Title: Water-soluble vitamins in sika deer (Cervus nippon) rumen fluid

Adult male sika deer fed a mixed alfalfa and concentrate ration for two months were euthanized three hours after feeding. Rumen fluid was filtered from the digesta and analysed by targeted LC–MS/MS for a panel of vitamins and vitamin-related metabolites. Most B vitamins in the rumen are produced by the microbial community, which ferments the plant feed.

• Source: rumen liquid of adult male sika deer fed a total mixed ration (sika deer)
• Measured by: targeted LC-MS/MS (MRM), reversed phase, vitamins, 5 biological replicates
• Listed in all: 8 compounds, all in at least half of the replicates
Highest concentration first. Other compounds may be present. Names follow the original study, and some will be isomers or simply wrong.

rank,metabolite
1,Pantothenic acid
2,Riboflavin
3,Pyridoxic acid
4,Methylmalonic acid
5,Nicotinamide
6,5-Methyltetrahydrofolic acid
7,Biotin
8,Ascorbic acid

Pantothenic acid leads the panel, with riboflavin and the B6 catabolite pyridoxic acid next. Nicotinamide is comparatively low here, while ascorbic acid is the lowest of the listed compounds. Methylmalonic acid on this panel is a B12-related metabolite rather than a vitamin.